Dihydrolipoamide acetyltransferase component of pyruvate dehydrogenase complex (SAOUHSC_01042) in Staphylococcus aureus

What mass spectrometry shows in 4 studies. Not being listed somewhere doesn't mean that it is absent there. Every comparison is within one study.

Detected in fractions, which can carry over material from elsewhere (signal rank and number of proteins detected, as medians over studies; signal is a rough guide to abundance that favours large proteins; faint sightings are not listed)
cultured cells, cell surface  no. 100 of 750 (1 study)

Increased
monensin-resistant mutant 4 vs susceptible parent strain [Staphylococcus aureus USA300 JE2 strains grown in Mueller-Hinton broth]: 1.3x (n=2)
3.13 µM I16 vs DMSO, stationary phase [Staphylococcus aureus NCTC 8325 cultures in stationary growth phase]: 1.6x (n=3)

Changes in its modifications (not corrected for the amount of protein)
T113 phosphorylation (Q2G2A4): stp deletion vs wild type, both at pH 5.5 [Staphylococcus aureus NCTC 8325 cells]: 3.3x higher (n=4)
T123 phosphorylation (Q2G2A4): stp deletion vs wild type, both at pH 5.5 [Staphylococcus aureus NCTC 8325 cells]: 3.3x higher (n=4)